Title: NCU08092 (Nipsnap family protein), Neurospora crassa

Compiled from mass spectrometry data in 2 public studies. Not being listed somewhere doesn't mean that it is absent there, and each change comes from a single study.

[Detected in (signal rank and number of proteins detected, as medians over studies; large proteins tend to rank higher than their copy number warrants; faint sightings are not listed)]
conidia  no. 680 of 3600 (1 study)
cultured cells  no. 960 of 3600 (1 study)
mycelium  no. 1100 of 3600 (1 study)